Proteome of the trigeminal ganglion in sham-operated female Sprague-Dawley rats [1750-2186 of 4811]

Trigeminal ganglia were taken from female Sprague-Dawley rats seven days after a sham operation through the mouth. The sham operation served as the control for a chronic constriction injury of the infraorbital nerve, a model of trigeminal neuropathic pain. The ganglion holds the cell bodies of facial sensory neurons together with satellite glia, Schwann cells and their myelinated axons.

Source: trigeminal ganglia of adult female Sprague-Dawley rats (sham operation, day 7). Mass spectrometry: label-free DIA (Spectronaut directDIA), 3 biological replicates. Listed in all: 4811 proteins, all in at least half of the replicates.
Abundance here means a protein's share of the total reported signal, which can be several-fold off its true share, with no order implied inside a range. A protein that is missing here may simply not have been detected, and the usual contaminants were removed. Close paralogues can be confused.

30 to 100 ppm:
gene name	name
6430548M08Rikl	RIKEN cDNA 6430548M08 gene like
A0A0G2JZD1	
A0A8I5ZKP6	
A0A8I5ZR44	
A0A8I5ZUT6	
A0A8I6A0T5	
A0A8I6A8B7	
A0A8I6A9Y1	
A0A8I6AUP1	
A0A8J8XL70	
Abca2	ATP-binding cassette sub-family A member 2
Abcb1a	P-type phospholipid transporter
Abcb9	ABC-type oligopeptide transporter ABCB9
Abce1	ATP binding cassette subfamily E member 1
Abcf1	ATP-binding cassette sub-family F member 1
Abcf2	ATP binding cassette subfamily F member 2
Abcf3	ATP-binding cassette sub-family F member 3
Abi1	Abl interactor 1
Abi2	Abl-interactor 2
Abr	Active breakpoint cluster region-related protein
Acad8	Isobutyryl-CoA dehydrogenase, mitochondrial
Acot11	Acyl-coenzyme A thioesterase 11
Acot8	Acyl-coenzyme A thioesterase 8
Acot9	Acyl-CoA thioesterase 9
Acsl1	Long-chain-fatty-acid--CoA ligase 1
Acss1	Acetyl-coenzyme A synthetase
Acy3	N-acyl-aromatic-L-amino acid amidohydrolase (carboxylate-forming)
Adam22	ADAM metallopeptidase domain 22
Ado	2-aminoethanethiol dioxygenase
Afg3l2	AFG3 like matrix AAA peptidase subunit 2
Agpat3	1-acylglycerol-3-phosphate O-acyltransferase 3
Aif1l	Allograft inflammatory factor 1-like
Ak2	Adenylate kinase 2, mitochondrial
Akap9	A-kinase anchoring protein 9
Alad	Delta-aminolevulinic acid dehydratase
Aldh18a1	Delta-1-pyrroline-5-carboxylate synthase
Aldh1l2	10-formyltetrahydrofolate dehydrogenase
Alkbh3	Alpha-ketoglutarate-dependent dioxygenase alkB homolog 3
Ambp	Protein AMBP
Ampd3	AMP deaminase
Anapc4	Anaphase-promoting complex subunit 4
Ankrd40	Ankyrin repeat domain 40
Anks1a	Ankyrin repeat and sterile alpha motif domain containing 1A
Ap3b1	AP-3 complex subunit beta
Ap3s2	Adaptor related protein complex 3 subunit sigma 2
Apip	Methylthioribulose-1-phosphate dehydratase
Apmap	Adipocyte plasma membrane-associated protein
Apoa4	Apolipoprotein A-IV
Arf6	ADP-ribosylation factor 6
Arhgap5	Rho GTPase-activating protein 5
Arhgef10	Rho guanine nucleotide exchange factor 10
Arhgef2	Rho guanine nucleotide exchange factor 2
Arl2	ADP-ribosylation factor-like protein 2
Arl6ip1	ADP-ribosylation factor like GTPase 6 interacting protein 1
Arl8a	ADP-ribosylation factor like GTPase 8A
Armc1	Armadillo repeat-containing protein 1
Armh3	Armadillo-like helical domain containing 3
Arsb	Arylsulfatase B
Asap1	Arf-GAP with SH3 domain, ANK repeat and PH domain-containing protein 1
Asns	Asparagine synthetase [glutamine-hydrolyzing]
Atad3a	ATPase family AAA domain-containing protein 3A
Atg2b	Autophagy related 2B
Atl1	Atlastin-1
Atl3	Atlastin GTPase 3
Atp12a	Potassium-transporting ATPase alpha chain 2
Atp6v1d	V-type proton ATPase subunit D
Atp6v1g1	V-type proton ATPase subunit G
Atp8a2	Phospholipid-transporting ATPase
B2RZD1	
B5DFI3	
Bcap31	B-cell receptor-associated protein
Bckdhb	2-oxoisovalerate dehydrogenase subunit beta, mitochondrial
Bgn	Biglycan
Bzw1	eIF5-mimic protein 2
C8b	Complement component C8 beta chain
C9	Complement component C9
Ca3	Carbonic anhydrase 3
Calb1	Calbindin
Camk1d	calcium/calmodulin-dependent protein kinase
Camk2g	calcium/calmodulin-dependent protein kinase
Carhsp1	Calcium-regulated heat stable protein 1
Caskin1	Caskin-1
Cavin3	Caveolae-associated protein 3
Cdc42ep1	Cdc42 effector protein 1
Cdc42ep4	CDC42 effector protein 4
Cdk16	cyclin-dependent kinase
Cdr2l	Cerebellar degeneration-related protein 2-like
Cep170	Centrosomal protein of 170 kDa
Cers2	Ceramide synthase 2
Chat	Choline O-acetyltransferase
Chkb	Choline/ethanolamine kinase
Chl1	Neural cell adhesion molecule L1-like protein
Chmp4b	Charged multivesicular body protein 4B
Chordc1	Cysteine and histidine-rich domain-containing protein 1
Ckap4	Cytoskeleton-associated protein 4
Clec2l	C-type lectin domain family 2 member L
Clint1	Clathrin interactor 1
Clip1	CAP-Gly domain-containing linker protein 1
Cmas	N-acylneuraminate cytidylyltransferase
Cmbl	Carboxymethylenebutenolidase homolog
Cmpk2	UMP-CMP kinase 2, mitochondrial
Cnpy3	Protein canopy homolog 3
Commd2	COMM domain containing 2
Cops2	COP9 signalosome complex subunit 2
Cops5	COP9 signalosome complex subunit 5
Cpd	Carboxypeptidase D
Cpox	Oxygen-dependent coproporphyrinogen-III oxidase, mitochondrial
Cpt1a	Carnitine O-palmitoyltransferase 1, liver isoform
Crat	Carnitine O-acetyltransferase
Creld1	Protein disulfide isomerase Creld1
Crip1	Cysteine-rich protein 1
Crybg3	Crystallin beta-gamma domain containing 3
Csad	Cysteine sulfinic acid decarboxylase
Csk	Tyrosine-protein kinase CSK
Ctps1	CTP synthase
Cul1	Cullin-1
Cul2	Cullin 2
Cul5	Cullin-5
Cyfip2	Cytoplasmic FMR1-interacting protein
Cyrib	CYFIP related Rac1 interactor B
Dcakd	Dephospho-CoA kinase domain-containing protein
Dctn6	Dynactin subunit 6
Ddhd2	DDHD domain containing 2
Ddi2	DNA damage inducible 1 homolog 2
Ddx6	Probable ATP-dependent RNA helicase DDX6
Dhcr24	Delta(24)-sterol reductase
Dhrs7	Dehydrogenase/reductase 7
Dip2a	Disco-interacting protein 2 homolog A
Dnajb11	DnaJ homolog subfamily B member 11
Dnajc11	DnaJ homolog subfamily C member 11
Dnajc7	DnaJ homolog subfamily C member 7
Dnph1	5-hydroxymethyl-dUMP N-hydrolase
Dock5	Dedicator of cytokinesis 5
Dpy19l1	Protein C-mannosyl-transferase DPY19L1
Eea1	Early endosome antigen 1
Eftud2	116 kDa U5 small nuclear ribonucleoprotein component
Eif1ax	Eukaryotic translation initiation factor 4C
Eif3e	Eukaryotic translation initiation factor 3 subunit E
Eif3g	Eukaryotic translation initiation factor 3 subunit G
Eif3k	Eukaryotic translation initiation factor 3 subunit K
Eif3l	Eukaryotic translation initiation factor 3 subunit L
Eif3m	Eukaryotic translation initiation factor 3 subunit M
Eif4g2	Eukaryotic translation initiation factor 4 gamma 2
Elavl4	ELAV-like protein 4
Elmo1	Engulfment and cell motility 1
Emc1	ER membrane protein complex subunit 1
Emc2	ER membrane protein complex subunit 2
Emc7	Endoplasmic reticulum membrane protein complex subunit 7
Enpp4	bis(5'-adenosyl)-triphosphatase
ENSRNOG00000063148	Ig-like domain-containing protein
Entpd2	Ectonucleoside triphosphate diphosphohydrolase 2
Epb41l1	Erythrocyte membrane protein band 4.1-like 1
Epm2aip1	EPM2A interacting protein 1
Ero1a	ERO1-like protein alpha
Esyt2	Extended synaptotagmin-2
Exoc2	Exocyst complex component 2
Exoc8	Exocyst complex component 8
Faf2	Fas associated factor family member 2
Fam120a	Family with sequence similarity 120 member A
Fam234a	Protein FAM234A
Fbl	rRNA 2'-O-methyltransferase fibrillarin
Fbxo7	F-box only protein 7
Fmod	Fibromodulin
Fnta	Protein farnesyltransferase/geranylgeranyltransferase type-1 subunit alpha
Fstl1	Follistatin-related protein 1
Ftl1	Ferritin light chain 1
Fubp1	Far upstream element-binding protein 1
Fubp3	Far upstream element binding protein 3
Fuca1	Tissue alpha-L-fucosidase
Fxr1	RNA-binding protein FXR1
Fxr2	FMR1 autosomal homolog 2
G3bp2	Ras GTPase-activating protein-binding protein 2
Gab1	GRB2-associated binding protein 1
Gamt	Guanidinoacetate N-methyltransferase
Gan	Gigaxonin
Gclc	Glutamate--cysteine ligase catalytic subunit
Gdap1l1	Ganglioside-induced differentiation-associated protein 1-like 1
Gdpd1	Lysophospholipase D GDPD1
Gga1	Golgi associated, gamma adaptin ear containing, ARF binding protein 1
Gga3	ADP-ribosylation factor-binding protein GGA3
Ggt7	Glutathione hydrolase 7
Gipc1	PDZ domain-containing protein GIPC1
Gk	Glycerol kinase
Glb1	Beta-galactosidase
Gnaz	Guanine nucleotide-binding protein G(z) subunit alpha
Gnb5	Guanine nucleotide-binding protein subunit beta-5
Gnl1	Guanine nucleotide-binding protein-like 1
Gnpda1	Glucosamine-6-phosphate isomerase
Grhpr	Glyoxylate reductase/hydroxypyruvate reductase
Grk2	G protein-coupled receptor kinase
Gsk3a	Glycogen synthase kinase-3 alpha
Gys1	Glycogen [starch] synthase, muscle
Hbs1l	HBS1-like protein
Hdgf	Hepatoma-derived growth factor
Hdgfl3	Hepatoma-derived growth factor-related protein 3
Hdhd2	Haloacid dehalogenase-like hydrolase domain-containing protein 2
Hexa	Beta-hexosaminidase subunit alpha
Hmgcs2	Hydroxymethylglutaryl-CoA synthase, mitochondrial
Hnrnpf	Heterogeneous nuclear ribonucleoprotein F
Hp	Haptoglobin
Hrg	Histidine-rich glycoprotein
Hs1bp3	HCLS1 binding protein 3
Huwe1	E3 ubiquitin-protein ligase HUWE1
Hyi	Putative hydroxypyruvate isomerase
Iah1	Isoamyl acetate-hydrolyzing esterase 1 homolog
Ide	Insulin-degrading enzyme
Ilf2	Interleukin enhancer-binding factor 2
Impact	Protein IMPACT
Impdh2	Inosine-5'-monophosphate dehydrogenase 2
Inhca	Inhibitor of carbonic anhydrase
Ipo4	Importin 4
Iscu	Iron-sulfur cluster assembly enzyme ISCU
Itih2	Inter-alpha-trypsin inhibitor heavy chain 2
Kank4	KN motif and ankyrin repeat domains 4
Kbtbd11	Kelch repeat and BTB domain containing 11
Khdrbs1	KH domain-containing, RNA-binding, signal transduction-associated protein 1
Kras	GTPase KRas
Kyat1	Kynurenine--oxoglutarate transaminase 1
Lactb2	Endoribonuclease LACTB2
Lamp2	Lysosome-associated membrane glycoprotein 2
Larp1	La ribonucleoprotein 1, translational regulator
Lcmt1	Leucine carboxyl methyltransferase 1
Lgalsl	Galectin
Lman1	Lectin, mannose-binding, 1
Lman2l	Lectin, mannose-binding 2-like
Lmf2	Lipase maturation factor 2
LOC100911093	CCA tRNA nucleotidyltransferase 1, mitochondrial
Lrsam1	E3 ubiquitin-protein ligase LRSAM1
Lsm12	LSM12 homolog
Lsm2	LSM2 homolog, U6 small nuclear RNA and mRNA degradation associated
Lsm8	U6 snRNA-associated Sm-like protein LSm8
Lztfl1	Leucine zipper transcription factor-like protein 1
Macrod1	ADP-ribose glycohydrolase MACROD1
Magi1	Membrane-associated guanylate kinase, WW and PDZ domain-containing protein 1
Manf	Mesencephalic astrocyte-derived neurotrophic factor
Map3k20	Mitogen-activated protein kinase kinase kinase 20
Mapk10	Mitogen-activated protein kinase 10
Mark3	MAP/microtubule affinity-regulating kinase 3
Mars1	Methionine--tRNA ligase, cytoplasmic
Mbnl1	Muscleblind-like protein 1
Mcam	Cell surface glycoprotein MUC18
Mcts1	Malignant T-cell-amplified sequence 1
Memo1	Protein MEMO1
Mfn2	Mitofusin-2
Mgst1	Microsomal glutathione S-transferase 1
Mob2	MOB kinase activator 2
Mogs	Mannosyl-oligosaccharide glucosidase
Mpc1	Mitochondrial pyruvate carrier 1
Mras	Ras-related protein M-Ras
Mri1	Methylthioribose-1-phosphate isomerase
Mrpl12	Large ribosomal subunit protein bL12m
Mtcl3	MTCL family member 3
Mtmr7	Myotubularin related protein 7
Mtmr9	Myotubularin-related protein 9
Mtx2	Metaxin-2
Mvb12b	Multivesicular body subunit 12B
Mxra7	Matrix remodeling associated 7
Myef2	Myelin expression factor 2
Myh11	Myosin-10
Naa15	N(alpha)-acetyltransferase 15, NatA auxiliary subunit
Nadk2	NAD kinase 2, mitochondrial
Nbea	Neurobeachin
Ncs1	Neuronal calcium sensor 1
Ncstn	Nicastrin
Ndrg3	Protein NDRG3
Ndufa6	NADH dehydrogenase [ubiquinone] 1 alpha subcomplex subunit 6
Ndufa8	NADH dehydrogenase [ubiquinone] 1 alpha subcomplex subunit 8
Ndufb3	NADH dehydrogenase [ubiquinone] 1 beta subcomplex subunit 3
Ndufb7	NADH dehydrogenase [ubiquinone] 1 beta subcomplex subunit 7
Ndufc2	NADH dehydrogenase [ubiquinone] 1 subunit C2
Ndufs7	NADH dehydrogenase [ubiquinone] iron-sulfur protein 7, mitochondrial
Ndufv3	NADH:ubiquinone oxidoreductase subunit V3
Necap2	Adaptin ear-binding coat-associated protein 2
Nf1	Neurofibromin 1
Nit1	Deaminated glutathione amidase
Nln	Neurolysin, mitochondrial
Nmral1	NmrA-like family domain-containing protein 1
Nol3	Nucleolar protein 3
Nploc4	Nuclear protein localization protein 4 homolog
Nrdc	Nardilysin
Nt5c2	Cytosolic purine 5'-nucleotidase
Nt5c3a	5'-nucleotidase
Nucb1	Nucleobindin-1
Numa1	Nuclear mitotic apparatus protein 1
Nup93	Nuclear pore complex protein Nup93
Ociad1	OCIA domain-containing protein 1
Opcml	Opioid-binding protein/cell adhesion molecule
Osbp	Oxysterol-binding protein
P08932	T-kininogen 2
P2rx7	P2X purinoceptor 7
Pacs1	Phosphofurin acidic cluster sorting protein 1
Pald1	Paladin
Pank4	4'-phosphopantetheine phosphatase
Pcbp4	Poly(rC) binding protein 4
Pck2	phosphoenolpyruvate carboxykinase (GTP)
Pcyt1a	Choline-phosphate cytidylyltransferase A
Pecr	Peroxisomal trans-2-enoyl-CoA reductase
Pef1	Peflin
Pfdn6	Prefoldin subunit 6
Pgm2	Phosphoglucomutase 2
Pgm5	Phosphoglucomutase 5
Pgrmc2	Membrane-associated progesterone receptor component 2
Phldb1	Pleckstrin homology-like domain family B member 1
Pik3c2b	Phosphatidylinositol-4-phosphate 3-kinase, catalytic subunit type 2 beta
Pkml1	Pyruvate kinase
Plcb3	1-phosphatidylinositol 4,5-bisphosphate phosphodiesterase
Plgrkt	Plasminogen receptor (KT)
Plrg1	Pleiotropic regulator 1
Plxnb2	Plexin-B2
Pmpca	Mitochondrial-processing peptidase subunit alpha
Polr2a	DNA-directed RNA polymerase subunit
Ppcs	Phosphopantothenate--cysteine ligase
Ppm1b	Protein phosphatase 1B
Prkaa1	5'-AMP-activated protein kinase catalytic subunit alpha-1
Prkag2	Protein kinase AMP-activated non-catalytic subunit gamma 2
Prkra	Interferon-inducible double-stranded RNA-dependent protein kinase activator A
Prmt1	Protein arginine N-methyltransferase 1
Prmt5	Protein arginine N-methyltransferase 5
Prodh	Proline dehydrogenase
Prpsap1	Phosphoribosyl pyrophosphate synthase-associated protein 1
Prpsap2	Phosphoribosyl pyrophosphate synthase-associated protein 2
Prxl2a	Peroxiredoxin-like 2A
Psmc6	26S proteasome regulatory subunit 10B
Psme2	Proteasome activator complex subunit 2
Ptpmt1	Phosphatidylglycerophosphatase and protein-tyrosine phosphatase 1
Ptpn23	Tyrosine-protein phosphatase non-receptor type 23
Ptrhd1	peptidyl-tRNA hydrolase
Pttg1ip	Pituitary tumor-transforming gene 1 protein-interacting protein
Pycr3	Pyrroline-5-carboxylate reductase 3
Rab34	Ras-related protein Rab-34
Rab3a	Ras-related protein Rab-3A
Rab3gap1	Rab3 GTPase-activating protein catalytic subunit
Rab4a	Ras-related protein Rab-4A
Rabep2	Rab GTPase-binding effector protein 2
Rabl6	RAB, member RAS oncogene family-like 6
Rad23a	UV excision repair protein RAD23
Raly	RALY heterogeneous nuclear ribonucleoprotein
Rap2c	Ras-related protein Rap-2
Rbm14	RNA-binding protein 14
Rdh11	NADP-retinol dehydrogenase
Reep1	Receptor expression-enhancing protein
Reep2	Receptor expression-enhancing protein
Rer1	Protein RER1
Retsat	All-trans-retinol 13,14-reductase
Rfk	Riboflavin kinase
Rock1	Rho-associated protein kinase 1
Rock2	Rho-associated protein kinase 2
Rpl15	Large ribosomal subunit protein eL15
Rpl17	Large ribosomal subunit protein uL22
Rpl35	Large ribosomal subunit protein uL29
Rps12l4	40S ribosomal protein S12
Rps23	Small ribosomal subunit protein uS12
Rps28	Small ribosomal subunit protein eS28
Rps6ka5	Ribosomal protein S6 kinase
Rtkn	Rhotekin
Rwdd1	RWD domain-containing protein 1
Sacs	Sacsin molecular chaperone
Sardh	Sarcosine dehydrogenase, mitochondrial
Scrib	Protein scribble homolog
Sdcbp	Syntenin-1
Sec13	Protein SEC13 homolog
Sema7a	Semaphorin-7A
Serpina3n	Serine protease inhibitor A3N
Serpinb9	Serpin family B member 9
Setd7	Histone-lysine N-methyltransferase SETD7
Sf3b1	Splicing factor 3B subunit 1
Sf3b2	Splicing factor 3b, subunit 2
Shmt2	Serine hydroxymethyltransferase
Shroom2	Protein Shroom2
Skic3	SKI3 subunit of superkiller complex
Slain2	SLAIN motif family, member 2
Slc12a5	Solute carrier family 12 member 5
Slc14a1	Urea transporter 1
Slc1a3	Excitatory amino acid transporter 1
Slc25a24	Solute carrier family 25 member 24
Slc25a25	Solute carrier family 25 member 25
Slc6a1	Sodium- and chloride-dependent GABA transporter 1
Slc6a13	Sodium- and chloride-dependent GABA transporter 2
Snx17	Sorting nexin-17
Spcs3	Signal peptidase complex subunit 3
Spr	Sepiapterin reductase
Ssb	Small RNA binding exonuclease protection factor La
Stam	Signal transducing adaptor molecule
Stambp	STAM-binding protein
Stard10	StAR-related lipid transfer domain containing 10
Stoml2	Stomatin-like protein 2, mitochondrial
Stx12	Syntaxin-12
Stx4	Syntaxin-4
Sub1	Activated RNA polymerase II transcriptional coactivator p15
Sumo1	Small ubiquitin-related modifier 1
Sv2a	Synaptic vesicle glycoprotein 2A
Tbc1d13	TBC1 domain family member 13
Tbce	Tubulin-specific chaperone E
Thrap3	Thyroid hormone receptor-associated protein 3
Timm8a	Mitochondrial import inner membrane translocase subunit Tim8 A
Tiprl	TIP41-like protein
Tm9sf4	Transmembrane 9 superfamily member 4
Tmem11	Transmembrane protein 11, mitochondrial
Tmem30a	Cell cycle control protein
Tmem43	Transmembrane protein 43
Tmsb4x	Thymosin beta-4
Tmx3	protein disulfide-isomerase
Tmx4	Thioredoxin-related transmembrane protein 4
Tnpo1	Transportin-1
Tnxb	Tenascin XB
Tomm40	Mitochondrial import receptor subunit TOM40 homolog
Top1	DNA topoisomerase 1
Top2b	DNA topoisomerase 2
Trappc3	Trafficking protein particle complex subunit 3
Trappc4	Trafficking protein particle complex subunit
Ttll12	Tubulin tyrosine ligase like 12
Txndc12	Thioredoxin domain-containing protein 12
Txnrd3	thioredoxin-disulfide reductase (NADPH)
Uba2	SUMO-activating enzyme subunit 2
Uba3	NEDD8-activating enzyme E1 catalytic subunit
Uba5	Ubiquitin-like modifier-activating enzyme 5
Ubash3b	Ubiquitin associated and SH3 domain containing, B
Ube2z	Ubiquitin-conjugating enzyme E2 Z
Ube4a	Ubiquitin conjugation factor E4 A
Ube4b	Ubiquitin conjugation factor E4
Ubl3	Ubiquitin-like protein 3
Ublcp1	Ubiquitin-like domain-containing CTD phosphatase 1
Umps	Uridine 5'-monophosphate synthase
Uqcrb	Cytochrome b-c1 complex subunit 7
Usp7	Ubiquitin carboxyl-terminal hydrolase 7
Vasp	Vasodilator-stimulated phosphoprotein
Vcpip1	Deubiquitinating protein VCPIP1
Vps13a	Vacuolar protein sorting 13 homolog A
Vps36	Vacuolar protein-sorting-associated protein 36
Vps45	Vacuolar protein sorting-associated protein 45
Vwa8	von Willebrand factor A domain-containing protein 8
Wdr77	Methylosome protein WDR77
Wipi2	WD repeat domain phosphoinositide-interacting protein 2
Wnk1	Serine/threonine-protein kinase WNK1
Wwp1	NEDD4-like E3 ubiquitin-protein ligase WWP1
Yes1	Tyrosine-protein kinase Yes
Zpr1	Zinc finger protein ZPR1